Title: Fatty acyl-CoA reductase 2 (Far2), Mus musculus

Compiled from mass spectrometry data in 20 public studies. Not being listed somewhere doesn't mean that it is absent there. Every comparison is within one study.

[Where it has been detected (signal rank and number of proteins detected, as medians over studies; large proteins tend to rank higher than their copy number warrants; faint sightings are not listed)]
- paw skin — rank 600 of 6900 (2 studies, 450 to 740)
- ear dermis — rank 390 of 2000 (1 study)
- back skin dermis — rank 510 of 1900 (1 study)
- skin — rank 1000 of 2600 (3 studies, 840 to 1100)
- jejunum — rank 2800 of 7600 (2 studies, 2300 to 3200)
- small intestine — rank 2900 of 6900 (1 study)
- intestine — rank 3300 of 6200 (2 studies, 2000 to 4600)
- small intestine epithelium — rank 3000 of 4900 (1 study)
- ileum — rank 3700 of 6100 (1 study)

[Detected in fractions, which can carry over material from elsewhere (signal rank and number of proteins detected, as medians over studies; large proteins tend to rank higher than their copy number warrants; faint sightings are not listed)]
- intestine, integral membranes — rank 420 of 1900 (1 study)

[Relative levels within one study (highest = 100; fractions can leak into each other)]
- paw skin 100

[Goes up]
- wild-type C. rodentium-attached cells (6 dpi) vs uninfected, in EpCAM+ colonic epithelial cells sorted from distal colon of C57BL/6 mice: 1.9x (n=3)
- CRM12 C. rodentium-attached cells (6 dpi) vs uninfected, in EpCAM+ colonic epithelial cells sorted from distal colon of C57BL/6 mice: 2x (n=3)

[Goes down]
- quizartinib (24 h) vs untreated, in mouse Ba/F3 cells expressing FLT3-ITD with the insertion in the tyrosine kinase domain: 2.4x (n=4)
- methyl beta-cyclodextrin (24 h) vs vehicle, in membrane fraction of bone marrow cells from INR leukemic mice cultured ex vivo: 1.8x (n=3)
- C. rodentium-attached vs non-attached cells, wild-type infection at 6 dpi, in EpCAM+ colonic epithelial cells sorted from distal colon of C57BL/6 mice: 2.4x (n=3)
- C. rodentium-attached vs non-attached cells, CRM12 infection at 6 dpi, in EpCAM+ colonic epithelial cells sorted from distal colon of C57BL/6 mice: 1.7x (n=3)
- differentiated enterocyte-like state (Wnt inhibition with IWP-2) vs crypt-like state (Wnt stimulation with CHIR99021), in mini-gut organoids grown from mouse Lgr5+ intestinal stem cells in Matrigel: 2.2x (n=3)
- differentiated (Wnt inhibition, IWP-2) vs crypt-like (Wnt stimulation, CHIR99021), in mini-gut organoids grown in Matrigel from mouse Lgr5+ intestinal stem cells: 2.2x (n=3)
- imiquimod with vehicle gel vs vehicle gel only, in back skin of adult mice: 4.5x (n=6)

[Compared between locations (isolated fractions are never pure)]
- brain capillary fraction vs whole brain lysate, in Mus musculus: 3.6x higher (n=4)